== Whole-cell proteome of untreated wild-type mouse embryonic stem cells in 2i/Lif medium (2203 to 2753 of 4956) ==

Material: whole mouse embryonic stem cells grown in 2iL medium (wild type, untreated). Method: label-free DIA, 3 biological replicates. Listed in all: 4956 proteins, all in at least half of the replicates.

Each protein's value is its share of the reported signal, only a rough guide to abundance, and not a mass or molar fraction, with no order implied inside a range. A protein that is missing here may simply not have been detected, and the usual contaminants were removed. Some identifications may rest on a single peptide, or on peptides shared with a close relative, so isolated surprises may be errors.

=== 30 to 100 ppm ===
* 8030474K03Rik – RIKEN cDNA 8030474K03 gene
* A430005L14Rik – RIKEN cDNA A430005L14 gene
* Aak1 – AP2-associated protein kinase 1
* Abcc4 – ATP-binding cassette sub-family C member 4
* Abcd3 – ATP-binding cassette sub-family D member 3
* Abcf3 – ATP-binding cassette sub-family F member 3
* Abhd14a – Protein ABHD14A
* Abr – Active breakpoint cluster region-related protein
* Acadsb – Short/branched chain specific acyl-CoA dehydrogenase, mitochondrial
* Aco1 – Cytoplasmic aconitate hydratase
* Acot8 – Acyl-coenzyme A thioesterase 8
* Acsl3 – Fatty acid CoA ligase Acsl3
* Acsl4 – Long-chain-fatty-acid--CoA ligase 4
* Adat2 – tRNA-specific adenosine deaminase 2
* Adprh – ADP-ribosylhydrolase ARH1
* Adrm1 – Proteasomal ubiquitin receptor ADRM1
* Aebp2 – Zinc finger protein AEBP2
* Afdn – Afadin
* Agpat2 – 1-acyl-sn-glycerol-3-phosphate acyltransferase beta
* Agpat5 – 1-acyl-sn-glycerol-3-phosphate acyltransferase epsilon
* Agps – Alkyldihydroxyacetonephosphate synthase, peroxisomal
* Akt1s1 – Proline-rich AKT1 substrate 1
* Akt2 – RAC-beta serine/threonine-protein kinase
* Aldh6a1 – Methylmalonate-semialdehyde/malonate-semialdehyde dehydrogenase [acylating], mitochondrial
* Amdhd2 – N-acetylglucosamine-6-phosphate deacetylase
* Amh – Muellerian-inhibiting factor
* Anapc10 – Anaphase-promoting complex subunit 10
* Anxa3 – Annexin A3
* Ap2s1 – AP-2 complex subunit sigma
* Arf6 – ADP-ribosylation factor 6
* Arfgap2 – ADP-ribosylation factor GTPase-activating protein 2
* Arglu1 – Arginine and glutamate-rich protein 1
* Arhgap17 – Rho GTPase-activating protein 17
* Arhgef18 – Rho guanine nucleotide exchange factor 18
* Arhgef2 – Rho guanine nucleotide exchange factor 2
* Arid5b – AT-rich interactive domain-containing protein 5B
* Arl3 – ADP-ribosylation factor-like protein 3
* Armc8 – Armadillo repeat-containing protein 8
* Arpp19 – cAMP-regulated phosphoprotein 19
* Arvcf – Splicing regulator ARVCF
* Asb6 – Ankyrin repeat and SOCS box protein 6
* Asph – Aspartyl/asparaginyl beta-hydroxylase
* Atl2 – Atlastin-2
* Atp13a3 – Polyamine-transporting ATPase 13A3
* Atp1b1 – Sodium/potassium-transporting ATPase subunit beta-1
* Atp5pf – ATP synthase peripheral stalk subunit F6, mitochondrial
* Atp6ap1 – V-type proton ATPase subunit S1
* Atp7a – Copper-transporting ATPase 1
* Atxn2 – Ataxin-2
* Bacc1 – BPTF-associated chromatin complex component 1
* Bak1 – Bcl-2 homologous antagonist/killer
* Bcam – Basal cell adhesion molecule
* Bcl2l13 – Bcl-2-like protein 13
* Bcl2l14 – Apoptosis facilitator Bcl-2-like protein 14
* Bend3 – BEN domain-containing protein 3
* Bicral – BRD4-interacting chromatin-remodeling complex-associated protein-like
* Blvra – Biliverdin reductase A
* Bptf – Bromodomain PHD finger transcription factor
* Brca2 – Breast cancer type 2 susceptibility protein homolog
* Bub1 – Mitotic checkpoint serine/threonine-protein kinase BUB1
* Bub1b – Mitotic checkpoint serine/threonine-protein kinase BUB1 beta
* Bud13 – BUD13 homolog
* Cald1 – Caldesmon 1
* Carmil1 – F-actin-uncapping protein LRRC16A
* Cbl – E3 ubiquitin-protein ligase CBL
* Cbr4 – 3-oxoacyl-[acyl-carrier-protein] reductase
* Cc2d1a – Coiled-coil and C2 domain-containing protein 1A
* Cc2d1b – Coiled-coil and C2 domain-containing protein 1B
* Ccar1 – Cell division cycle and apoptosis regulator protein 1
* Ccdc117 – Coiled-coil domain-containing protein 117
* Ccnb1 – G2/mitotic-specific cyclin-B1
* Ccnb2 – G2/mitotic-specific cyclin-B2
* Ccnh – Cyclin-H
* Ccnt1 – Cyclin-T1
* Ccs – Copper chaperone for superoxide dismutase
* Cdc20 – Cell division cycle protein 20 homolog
* Cdca5 – Sororin
* Cdk5rap3 – CDK5 regulatory subunit-associated protein 3
* Cdkn2aip – CDKN2A-interacting protein
* Chaf1b – Chromatin assembly factor 1 subunit B
* Chek2 – Serine/threonine-protein kinase Chk2
* Chlsn – Cholesin
* Chtf18 – Chromosome transmission fidelity protein 18 homolog
* Cirbp – Cold-inducible RNA-binding protein
* Cisd1 – CDGSH iron-sulfur domain-containing protein 1
* Cisd2 – CDGSH iron-sulfur domain-containing protein 2
* Cit – Citron Rho-interacting kinase
* Ckap2 – Cytoskeleton-associated protein 2
* Cks1b – Cyclin-dependent kinases regulatory subunit 1
* Clpp – ATP-dependent Clp protease proteolytic subunit, mitochondrial
* Clybl – Citramalyl-CoA lyase, mitochondrial
* Cmtr1 – Cap-specific mRNA (nucleoside-2'-O-)-methyltransferase 1
* Cnot2 – CCR4-NOT transcription complex subunit 2
* Cog5 – Conserved oligomeric Golgi complex subunit 5
* Cog7 – Conserved oligomeric Golgi complex subunit 7
* Commd10 – COMM domain-containing protein 10
* Comtd1 – Catechol O-methyltransferase domain-containing protein 1
* Cope – Coatomer subunit epsilon
* Coq4 – Ubiquinone biosynthesis protein COQ4 homolog, mitochondrial
* Coro1c – Coronin-1C
* Cox7a2 – Cytochrome c oxidase subunit 7A2, mitochondrial
* Cox7a2l – Cytochrome c oxidase subunit 7A2-like, mitochondrial
* Cstf1 – Cleavage stimulation factor subunit 1
* Ctc1 – CST complex subunit CTC1
* Ctdp1 – RNA polymerase II subunit A C-terminal domain phosphatase
* Ctu2 – Cytoplasmic tRNA 2-thiolation protein 2
* Cul7 – Cullin-7
* Cwc22 – Pre-mRNA-splicing factor CWC22 homolog
* Cyb5r1 – NADH-cytochrome b5 reductase 1
* Czib – CXXC motif containing zinc binding protein
* Dars2 – Aspartate--tRNA ligase, mitochondrial
* Dazap1 – DAZ-associated protein 1
* Dazl – Deleted in azoospermia-like
* Dbr1 – Lariat debranching enzyme
* Dcaf1 – DDB1- and CUL4-associated factor 1
* Dcp2 – m7GpppN-mRNA hydrolase
* Dctn1 – Dynactin subunit 1
* Dcxr – L-xylulose reductase
* Ddx41 – Probable ATP-dependent RNA helicase DDX41
* Decr1 – 2,4-dienoyl-CoA reductase [(3E)-enoyl-CoA-producing], mitochondrial
* Decr2 – Peroxisomal 2,4-dienoyl-CoA reductase [(3E)-enoyl-CoA-producing]
* Derpc – Decreased expression in renal and prostate cancer protein
* Dglucy – D-glutamate cyclase, mitochondrial
* Dhx16 – Pre-mRNA-splicing factor ATP-dependent RNA helicase DHX16
* Dhx35 – Probable ATP-dependent RNA helicase DHX35
* Dhx36 – ATP-dependent DNA/RNA helicase DHX36
* Dhx38 – Pre-mRNA-splicing factor ATP-dependent RNA helicase PRP16
* Dhx40 – Probable ATP-dependent RNA helicase DHX40
* Dnajc11 – DnaJ homolog subfamily C member 11
* Dnajc9 – DnaJ homolog subfamily C member 9
* Dock5 – Dedicator of cytokinesis protein 5
* Dpm1 – Dolichol-phosphate mannosyltransferase subunit 1
* Dpy30 – Protein dpy-30 homolog
* Ears2 – Nondiscriminating glutamyl-tRNA synthetase EARS2, mitochondrial
* Ech1 – Delta(3,5)-Delta(2,4)-dienoyl-CoA isomerase, mitochondrial
* Eci1 – Enoyl-CoA delta isomerase 1, mitochondrial
* Eefsec – Selenocysteine-specific elongation factor
* Ehmt2 – Histone-lysine N-methyltransferase EHMT2
* Eif2b2 – Translation initiation factor eIF2B subunit beta
* Ell – RNA polymerase II elongation factor ELL
* Elmo2 – Engulfment and cell motility protein 2
* Elp2 – Elongator complex protein 2
* Emc4 – ER membrane protein complex subunit 4
* Epha2 – Ephrin type-A receptor 2
* Ephx1 – Epoxide hydrolase 1
* Epop – Elongin BC and Polycomb repressive complex 2-associated protein
* Eps15l1 – Epidermal growth factor receptor substrate 15-like 1
* Erc1 – ELKS/Rab6-interacting/CAST family member 1
* Ercc6l – DNA excision repair protein ERCC-6-like
* Ergic1 – Endoplasmic reticulum-Golgi intermediate compartment protein 1
* Ergic3 – Endoplasmic reticulum-Golgi intermediate compartment protein 3
* Esf1 – ESF1 homolog
* Espl1 – Separin
* Esyt1 – Extended synaptotagmin-1
* Exoc3 – Exocyst complex component 3
* Exoc4 – Exocyst complex component 4
* Exosc2 – Exosome complex component RRP4
* Fah – Fumarylacetoacetase
* FAM120A – Constitutive coactivator of PPAR-gamma-like protein 1
* Fam3c – Protein FAM3C
* Fam50a – Protein FAM50A
* Fastkd3 – FAST kinase domain-containing protein 3, mitochondrial
* Fbxl15 – F-box/LRR-repeat protein 15
* Fdft1 – Squalene synthase
* Fdxr – NADPH:adrenodoxin oxidoreductase, mitochondrial
* Fgd1 – FYVE, RhoGEF and PH domain-containing protein 1
* Fhip1b – FHF complex subunit HOOK-interacting protein 1B
* Fiz1 – Flt3-interacting zinc finger protein 1
* Flnc – Filamin-C
* Fmnl2 – Formin-like protein 2
* Fnbp4 – Formin-binding protein 4
* Fryl – FRY like transcription coactivator
* Gaa – Lysosomal alpha-glucosidase
* Galt – Galactose-1-phosphate uridylyltransferase
* Gbf1 – Golgi-specific brefeldin A-resistance guanine nucleotide exchange factor 1
* Gcsh – Glycine cleavage system H protein, mitochondrial
* Gipc1 – PDZ domain-containing protein GIPC1
* Glb1 – Beta-galactosidase
* Gls – Glutaminase kidney isoform, mitochondrial
* Gm17067 – Predicted gene 17067
* Gmeb2 – Glucocorticoid modulatory element-binding protein 2
* Gmppa – Mannose-1-phosphate guanylyltransferase regulatory subunit alpha
* Gmpr2 – GMP reductase 2
* Gnl1 – Guanine nucleotide-binding protein-like 1
* Gnpnat1 – Glucosamine 6-phosphate N-acetyltransferase
* Gns – N-acetylglucosamine-6-sulfatase
* Golga2 – Golgin subfamily A member 2
* Golga5 – Golgin subfamily A member 5
* Golgb1 – Golgin B1
* Gon4l – GON-4-like protein
* Gpatch11 – G patch domain-containing protein 11
* Gpt2 – Alanine aminotransferase 2
* Gtf3c5 – General transcription factor 3C polypeptide 5
* Haus6 – HAUS augmin-like complex, subunit 6
* Hck – Tyrosine-protein kinase HCK
* Helb – DNA helicase B
* Helz – Probable helicase with zinc finger domain
* Hexim1 – Protein HEXIM1
* Hip1 – Huntingtin-interacting protein 1
* Hmgb3 – High mobility group protein B3
* Hnrnph3 – Heterogeneous nuclear ribonucleoprotein H3
* Hnrnpll – Heterogeneous nuclear ribonucleoprotein L-like
* Hook3 – Protein Hook homolog 3
* Hp1bp3 – Heterochromatin protein 1-binding protein 3
* Hspa1b/Hspa1a – Heat shock 70 kDa protein 1B
* Icam1 – Intercellular adhesion molecule 1
* Ifrd2 – Interferon-related developmental regulator 2
* Ift74 – Intraflagellar transport protein 74 homolog
* Igbp1 – Immunoglobulin-binding protein 1
* Ilkap – Integrin-linked kinase-associated serine/threonine phosphatase 2C
* Ing5 – Inhibitor of growth protein 5
* Inppl1 – Phosphatidylinositol 3,4,5-trisphosphate 5-phosphatase 2
* IntS13 – Integrator complex subunit 13
* Ints4 – Integrator complex subunit 4
* Ints7 – Integrator complex subunit 7
* Ints8 – Integrator complex subunit 8
* Ints9 – Integrator complex subunit 9
* Irf2bp1 – Interferon regulatory factor 2-binding protein 1
* Isoc1 – Isochorismatase domain-containing protein 1
* Ist1 – IST1 homolog
* Ivns1abp – Influenza virus NS1A-binding protein homolog
* Jade3 – Protein Jade-3
* Jarid2 – Protein Jumonji
* Jpt2 – Jupiter microtubule associated homolog 2
* Kank3 – KN motif and ankyrin repeat domain-containing protein 3
* Kdm1b – Lysine-specific histone demethylase 1B
* Kdm3b – Lysine-specific demethylase 3B
* Kdm5c – Lysine-specific demethylase 5C
* Keap1 – Kelch-like ECH-associated protein 1
* Kif13a – Kinesin-like protein KIF13A
* Kin – DNA/RNA-binding protein KIN17
* Kit – Mast/stem cell growth factor receptor Kit
* Klhl13 – Kelch-like protein 13
* Kmt2b – Histone-lysine N-methyltransferase 2B
* Knop1 – Lysine-rich nucleolar protein 1
* Krt19 – Keratin, type I cytoskeletal 19
* Lamtor2 – Ragulator complex protein LAMTOR2
* Lancl1 – Glutathione S-transferase LANCL1
* Lcp1 – Plastin-2
* Lims1 – LIM and senescent cell antigen-like-containing domain protein 1
* Llgl1 – Lethal(2) giant larvae protein homolog 1
* Llgl2 – LLGL scribble cell polarity complex component 2
* Lrr1 – Leucine-rich repeat protein 1
* Lsm14b – Protein LSM14 homolog B
* M6pr – Cation-dependent mannose-6-phosphate receptor
* Mad1l1 – Mitotic spindle assembly checkpoint protein MAD1
* Maged1 – Melanoma-associated antigen D1
* Maip1 – m-AAA protease-interacting protein 1, mitochondrial
* Mapk14 – Mitogen-activated protein kinase 14
* Marf1 – Meiosis regulator and mRNA stability factor 1
* Mark3 – MAP/microtubule affinity-regulating kinase 3
* Mdc1 – Mediator of DNA damage checkpoint protein 1
* Mdp1 – Magnesium-dependent phosphatase 1
* Me1 – NADP-dependent malic enzyme
* Med4 – Mediator of RNA polymerase II transcription subunit 4
* Melk – Maternal embryonic leucine zipper kinase
* Mepce – 7SK snRNA methylphosphate capping enzyme
* Mest – Mesoderm-specific transcript protein
* Mia3 – Transport and Golgi organization protein 1 homolog
* Mindy1 – Ubiquitin carboxyl-terminal hydrolase MINDY-1
* Mki67 – Proliferation marker protein Ki-67
* Mme – Neprilysin
* Mocs3 – Adenylyltransferase and sulfurtransferase MOCS3
* Morc1 – MORC family CW-type zinc finger protein 1
* Morc2a – ATPase MORC2A
* Mphosph8 – M-phase phosphoprotein 8
* Mreg – Melanoregulin
* Mrpl1 – Large ribosomal subunit protein uL1m
* Mrpl12 – Large ribosomal subunit protein bL12m
* Mrpl13 – Large ribosomal subunit protein uL13m
* Mrpl22 – Large ribosomal subunit protein uL22m
* Mrpl28 – Large ribosomal subunit protein bL28m
* Mrpl40 – Large ribosomal subunit protein mL40
* Mrpl47 – Large ribosomal subunit protein uL29m
* Mrps22 – Small ribosomal subunit protein mS22
* Mrps24 – Small ribosomal subunit protein uS3m
* Mrps25 – Small ribosomal subunit protein mS25
* Mrps31 – Small ribosomal subunit protein mS31
* Mrps7 – Small ribosomal subunit protein uS7m
* Mtarc2 – Mitochondrial amidoxime reducing component 2
* Mtch2 – Mitochondrial carrier homolog 2
* Mtor – Serine/threonine-protein kinase mTOR
* Mtpap – Poly(A) RNA polymerase, mitochondrial
* Mtr – Methionine synthase
* Mtss1 – Protein MTSS 1
* Myo10 – Unconventional myosin-X
* Myo18a – Unconventional myosin-XVIIIa
* Myo3b – Myosin-IIIb
* N4bp2 – NEDD4-binding protein 2-like 2
* Naa10 – N-alpha-acetyltransferase 10
* Naa12 – N-terminal amino-acid N(alpha)-acetyltransferase NatA
* Naa30 – N-alpha-acetyltransferase 30
* Natd1 – Protein NATD1
* Nav1 – Neuron navigator 1
* Nbn – Nibrin
* Ncaph – Condensin complex subunit 2
* Nckap1 – Nck-associated protein 1
* Ncor1 – Nuclear receptor corepressor 1
* Ncor2 – Nuclear receptor corepressor 2
* Ndc80 – Kinetochore protein NDC80 homolog
* Ndufa6 – NADH dehydrogenase [ubiquinone] 1 alpha subcomplex subunit 6
* Ndufa7 – NADH dehydrogenase [ubiquinone] 1 alpha subcomplex subunit 7
* Ndufaf2 – NADH dehydrogenase [ubiquinone] 1 alpha subcomplex assembly factor 2
* Ndufb6 – NADH dehydrogenase [ubiquinone] 1 beta subcomplex subunit 6
* Nefm – Neurofilament medium polypeptide
* Nelfcd – Negative elongation factor D
* Nepro – Nucleolus and neural progenitor protein
* Niban2 – Protein Niban 2
* Nln – Neurolysin, mitochondrial
* Nmd3 – 60S ribosomal export protein NMD3
* Nme7 – Nucleoside diphosphate kinase homolog 7
* Nol11 – Nucleolar protein 11
* Nosip – Nitric oxide synthase-interacting protein
* Nrf1 – Nuclear respiratory factor 1
* Nsdhl – Sterol-4-alpha-carboxylate 3-dehydrogenase, decarboxylating
* Nsmce2 – E3 SUMO-protein ligase NSE2
* Nsun4 – 5-cytosine rRNA methyltransferase NSUN4
* Nsun5 – 28S rRNA (cytosine-C(5))-methyltransferase
* Nub1 – NEDD8 ultimate buster 1
* Nudt21 – Cleavage and polyadenylation specificity factor subunit 5
* Nufip1 – FMR1-interacting protein NUFIP1
* Numb – Protein numb homolog
* Nup210 – Nuclear pore membrane glycoprotein 210
* Nxt2/Nxt1 – NTF2-related export protein 2
* Ocln – Occludin
* Ogfod1 – Prolyl 3-hydroxylase OGFOD1
* Orc2 – Origin recognition complex subunit 2
* Orc4 – Origin recognition complex subunit 4
* Os9 – Protein OS-9
* Osbpl10 – Oxysterol-binding protein-related protein 10
* Oxr1 – Oxidation resistance protein 1
* Pak1 – Serine/threonine-protein kinase PAK 1
* Palm3 – Paralemmin-3
* Pam16 – Mitochondrial import inner membrane translocase subunit TIM16
* Paox – Peroxisomal N(1)-acetyl-spermine/spermidine oxidase
* Papola – Poly(A) polymerase alpha
* Parp2 – Poly [ADP-ribose] polymerase 2
* Patz1 – POZ (BTB) and AT hook-containing zinc finger 1
* Pdcd6ip – Programmed cell death 6-interacting protein
* Pde12 – 2',5'-phosphodiesterase 12
* Pdhx – Pyruvate dehydrogenase protein X component, mitochondrial
* Pdk3 – [Pyruvate dehydrogenase (acetyl-transferring)] kinase isozyme 3, mitochondrial
* Pdp2 – [Pyruvate dehydrogenase [acetyl-transferring]]-phosphatase 2, mitochondrial
* Pecr – Peroxisomal trans-2-enoyl-CoA reductase
* Pex1 – Peroxisomal ATPase PEX1
* Pex13 – Peroxisomal membrane protein PEX13
* Pex14 – Peroxisomal membrane protein PEX14
* Pfdn4 – Prefoldin subunit 4
* Phaf1 – Phagosome assembly factor 1
* Phip – PH-interacting protein
* Pigs – GPI-anchor transamidase component PIGS
* Pin1 – Peptidyl-prolyl cis-trans isomerase NIMA-interacting 1
* Pipox – Peroxisomal sarcosine oxidase
* Plekha2 – Pleckstrin homology domain-containing family A member 2
* Plpp3 – Phospholipid phosphatase 3
* Pno1 – RNA-binding protein PNO1
* Polr2c – DNA-directed RNA polymerase II subunit RPB3
* Polr3c – DNA-directed RNA polymerase III subunit RPC3
* Polr3g – DNA-directed RNA polymerase III subunit RPC7
* Pom121 – Nuclear envelope pore membrane protein POM 121
* Ppa2 – Inorganic pyrophosphatase 2, mitochondrial
* Ppfia1 – Ppfia1 protein
* Ppil2 – RING-type E3 ubiquitin-protein ligase PPIL2
* Ppip5k2 – Inositol hexakisphosphate and diphosphoinositol-pentakisphosphate kinase 2
* Ppp4r1 – Serine/threonine-protein phosphatase 4 regulatory subunit 1
* Ppp4r2 – Serine/threonine-protein phosphatase 4 regulatory subunit 2
* Ppp6r3 – Serine/threonine-protein phosphatase 6 regulatory subunit 3
* Ppt1 – Palmitoyl-protein thioesterase 1
* Ppwd1 – Peptidylprolyl isomerase domain and WD repeat-containing protein 1
* Preb – Guanine nucleotide-exchange factor SEC12
* Prkacb – cAMP-dependent protein kinase catalytic subunit beta
* Prmt9 – Protein arginine N-methyltransferase 9
* Prr12 – Proline-rich protein 12
* Prxl2a – Peroxiredoxin-like 2A
* Psmg4 – Proteasome assembly chaperone 4
* Ptpn11 – Tyrosine-protein phosphatase non-receptor type 11
* Ptrh2 – Peptidyl-tRNA hydrolase 2, mitochondrial
* Pura – Transcriptional activator protein Pur-alpha
* Pus10 – tRNA pseudouridine synthase Pus10
* Q80WR5 – UPF0688 protein C1orf174 homolog
* Q922M7 – Ashwin
* Qtrt2 – Queuine tRNA-ribosyltransferase accessory subunit 2
* Rab11fip5 – Rab11 family-interacting protein 5
* Rab23 – Ras-related protein Rab-23
* Rab2a – Ras-related protein Rab-2A
* Rab5b – Ras-related protein Rab-5B
* Rab9a – Ras-related protein Rab-9A
* Rabgap1 – Rab GTPase-activating protein 1
* Ranbp9 – Ran-binding protein 9
* Rbm12 – RNA-binding protein 12
* Rbm15 – RNA-binding protein 15
* Rbm19 – Probable RNA-binding protein 19
* Rbm5 – RNA-binding protein 5
* Rbm7 – RNA-binding protein 7
* Rcl1 – RNA 3'-terminal phosphate cyclase-like protein
* Rcor2 – REST corepressor 2
* Rdh11 – Retinol dehydrogenase 11
* Rfc1 – Replication factor C subunit 1
* Rft1 – Man(5)GlcNAc(2)-PP-dolichol translocation protein RFT1
* Rfx2 – DNA-binding protein RFX2
* Rhpn2 – Rhophilin-2
* Riok3 – Serine/threonine-protein kinase RIO3
* Rnf17 – RING finger protein 17
* Rnf20 – E3 ubiquitin-protein ligase BRE1A
* Rnf7 – RING-box protein 2
* Rpap3 – RNA polymerase II-associated protein 3
* Rpf1 – Ribosome production factor 1
* Rprd1b – Regulation of nuclear pre-mRNA domain-containing protein 1B
* Rps19bp1 – Active regulator of SIRT1
* Rps6ka3 – Ribosomal protein S6 kinase alpha-3
* Rptor – Regulatory-associated protein of mTOR
* Rrp8 – Ribosomal RNA-processing protein 8
* Rsrc2 – Arginine/serine-rich coiled-coil protein 2
* Rsu1 – Ras suppressor protein 1
* S100a11 – Protein S100-A11
* Sccpdh – Saccharopine dehydrogenase-like oxidoreductase
* Scyl1 – N-terminal kinase-like protein
* Sec16a – Protein transport protein Sec16A
* Sec22b – Vesicle-trafficking protein SEC22b
* Sec24c – SEC24 homolog C, COPII coat complex component
* Sec63 – Translocation protein SEC63 homolog
* Setd1a – Histone-lysine N-methyltransferase SETD1A
* Sfn – 14-3-3 protein sigma
* Sfxn1 – Sideroflexin-1
* Sh3bp1 – SH3 domain-binding protein 1
* Sh3glb1 – Endophilin-B1
* Shank1 – SH3 and multiple ankyrin repeat domains protein 1
* Shprh – E3 ubiquitin-protein ligase SHPRH
* Sinhcaf – SIN3-HDAC complex-associated factor
* Slc12a2 – Solute carrier family 12 member 2
* Slc12a7 – Solute carrier family 12 member 7
* Slc16a1 – Monocarboxylate transporter 1
* Slc25a53 – Solute carrier family 25, member 53
* Slc27a4 – Long-chain fatty acid transport protein 4
* Slc35f2 – Solute carrier family 35 member F2
* Slc38a10 – Solute carrier family 38 member 10
* Slc7a3 – Cationic amino acid transporter 3
* Sltm – SAFB-like transcription modulator
* Smarcd1 – SWI/SNF-related matrix-associated actin-dependent regulator of chromatin subfamily D member 1
* Smchd1 – Structural maintenance of chromosomes flexible hinge domain-containing protein 1
* Smg1 – Serine/threonine-protein kinase SMG1
* Smg7 – Nonsense-mediated mRNA decay factor SMG7
* Sms – Spermine synthase
* Snf8 – Vacuolar-sorting protein SNF8
* Snrpc – U1 small nuclear ribonucleoprotein C
* Snupn – Snurportin-1
* Son – Protein SON
* Spag9 – C-Jun-amino-terminal kinase-interacting protein 4
* Spast – Spastin
* Spc24 – Kinetochore protein Spc24
* Spout1 – 28S rRNA (uridine-N(3))-methyltransferase
* Srpra – Signal recognition particle receptor subunit alpha
* Stag1 – Cohesin subunit SA-1
* Stag2 – Cohesin subunit SA-2
* Stk38 – Serine/threonine-protein kinase 38
* Stx16 – Syntaxin-16
* Stx18 – Syntaxin-18
* Stx5 – Syntaxin-5
* Sun1 – SUN domain-containing protein 1
* Supv3l1 – ATP-dependent RNA helicase SUPV3L1, mitochondrial
* Syf2 – Pre-mRNA-splicing factor SYF2
* Taf6 – Transcription initiation factor TFIID subunit 6
* Tanc1 – Protein TANC1
* Tars2 – Threonine--tRNA ligase, mitochondrial
* Tbc1d15 – TBC1 domain family member 15
* Tbcc – Tubulin-specific chaperone C
* Tbl1x – F-box-like/WD repeat-containing protein TBL1X
* Tbl2 – Transducin beta-like protein 2
* Tent4b – Terminal nucleotidyltransferase 4B
* Tes – Testin
* Tet2 – Methylcytosine dioxygenase TET2
* Tfam – Transcription factor A, mitochondrial
* Tgs1 – Trimethylguanosine synthase
* Thada – tRNA (32-2'-O)-methyltransferase regulator THADA
* Thoc3 – THO complex subunit 3
* Thoc5 – THO complex subunit 5 homolog
* Thumpd3 – tRNA (guanine(6)-N(2))-methyltransferase THUMP3
* Ticrr – Treslin
* Tk1 – Thymidine kinase, cytosolic
* Tmed1 – Transmembrane emp24 domain-containing protein 1
* Tmem19 – Transmembrane protein 19
* Tmem192 – Transmembrane protein 192
* Tmem263 – Transmembrane protein 263
* Tmem70 – Transmembrane protein 70, mitochondrial
* Tmem87a – Transmembrane protein 87A
* Tmod3 – Tropomodulin-3
* Tmx1 – Thioredoxin-related transmembrane protein 1
* Tmx2 – Thioredoxin-related transmembrane protein 2
* Toe1 – Target of EGR1 protein 1
* Tom1 – Target of Myb1 membrane trafficking protein
* Tomm20 – Mitochondrial import receptor subunit TOM20 homolog
* Topbp1 – DNA topoisomerase 2-binding protein 1
* Tpte – Transmembrane phosphatase with tensin homology
* Trappc4 – Trafficking protein particle complex subunit 4
* Trim33 – E3 ubiquitin-protein ligase TRIM33
* Trip10 – Cdc42-interacting protein 4
* Trmo – tRNA (adenine(37)-N6)-methyltransferase
* Trmt5 – tRNA (guanine(37)-N(1))-methyltransferase
* Trmt6 – tRNA (adenine(58)-N(1))-methyltransferase non-catalytic subunit TRM6
* Tsen54 – tRNA-splicing endonuclease subunit Sen54
* Tsnax – Translin-associated protein X
* Tstd3 – Thiosulfate sulfurtransferase/rhodanese-like domain-containing protein 3
* Ttc28 – Tetratricopeptide repeat protein 28
* Ttc39b – Tetratricopeptide repeat protein 39B
* Ttf2 – Transcription termination factor 2
* Tubb2a – Tubulin beta-2A chain
* Tubgcp2 – Gamma-tubulin complex component 2
* Twf2 – Twinfilin-2
* Uba5 – Ubiquitin-like modifier-activating enzyme 5
* Ubac1 – Ubiquitin-associated domain-containing protein 1
* Ubac2 – Ubiquitin-associated domain-containing protein 2
* Ube2s – Ubiquitin-conjugating enzyme E2 S
* Ubl4a – Ubiquitin-like protein 4A
* Unc45a – Protein unc-45 homolog A
* Ung – Uracil-DNA glycosylase
* Urb2 – URB2 ribosome biogenesis 2 homolog (S. cerevisiae)
* Uros – Uroporphyrinogen-III synthase
* Usp39 – Ubiquitin carboxyl-terminal hydrolase 39
* Usp47 – Ubiquitin carboxyl-terminal hydrolase 47
* Usp8 – Ubiquitin carboxyl-terminal hydrolase 8
* Utf1 – Undifferentiated embryonic cell transcription factor 1
* Utp14a – U3 small nucleolar RNA-associated protein 14 homolog A
* Utp15 – U3 small nucleolar RNA-associated protein 15 homolog
* Utp18 – U3 small nucleolar RNA-associated protein 18 homolog
* Vapb – Vesicle-associated membrane protein-associated protein B
* Vps11 – Vacuolar protein sorting-associated protein 11 homolog
* Vps36 – Vacuolar protein-sorting-associated protein 36
* Vps4a – Vacuolar protein sorting-associated protein 4A
* Vti1b – Vesicle transport through interaction with t-SNAREs homolog 1B
* Vwa8 – von Willebrand factor A domain-containing protein 8
* Washc5 – WASH complex subunit 5
* Wdhd1 – WD repeat and HMG-box DNA-binding protein 1
* Wdr33 – pre-mRNA 3' end processing protein WDR33
* Wdr48 – WD repeat-containing protein 48
* Wdr6 – tRNA (34-2'-O)-methyltransferase regulator WDR6
* Wdr62 – WD repeat-containing protein 62
* Wdr91 – WD repeat-containing protein 91
* Wipf2 – WAS/WASL-interacting protein family member 2
* Xpot – Exportin-T
* Yap1 – Transcriptional coactivator YAP1
* Ybx1 – Y-box-binding protein 1
* Yif1b – Protein YIF1B
* Ythdf2 – YTH domain-containing family protein 2
* Zc3h14 – Zinc finger CCCH domain-containing protein 14
* Zdbf2 – DBF4-type zinc finger-containing protein 2 homolog
* Zmiz2 – Zinc finger MIZ domain-containing protein 2
* Zmym4 – Zinc finger MYM-type protein 4
* Zmynd8 – Zinc finger, MYND-type containing 8
* Znf638 – Zinc finger protein 638
* Zng1 – Zinc-regulated GTPase metalloprotein activator 1
* Zpr1 – Zinc finger protein ZPR1